## Bos taurus LIPT2 (Putative lipoyltransferase 2, mitochondrial)

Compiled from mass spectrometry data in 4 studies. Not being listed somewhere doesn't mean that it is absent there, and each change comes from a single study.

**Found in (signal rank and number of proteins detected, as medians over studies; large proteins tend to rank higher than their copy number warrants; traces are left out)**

• 8-12 cell embryo	rank 690 of 1600 (1 study)
• 4-6 cell embryo	rank 770 of 1600 (1 study)
• embryo	rank 870 of 1700 (1 study)
• sperm	rank 1300 of 2500 (1 study)
• blastocyst	rank 1300 of 2200 (2 studies, 1200 to 1500)